# YPL191C (Ubiquitin carboxyl-terminal hydrolase MIY1) in Saccharomyces cerevisiae

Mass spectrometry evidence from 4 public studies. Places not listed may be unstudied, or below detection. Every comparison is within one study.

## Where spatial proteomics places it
• cytosol: yeast cells

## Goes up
• Saccharomyces cerevisiae anchor-away strain cells; Hsf1 depletion with Msn2/Msn4 deletion vs control strain, at 37 °C for 30 min: 2.8× (n=3)

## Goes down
• whole-cell extract of alpha-factor G1-arrested Saccharomyces cerevisiae cells; Zeocin vs untreated, in arp8 deletion cells: 1.5× (n=3)

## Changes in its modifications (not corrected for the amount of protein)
• S343 phosphorylation (Q08930): Saccharomyces cerevisiae BY4741 cells; starvation vs exponential growth: 3.2× higher (n=2)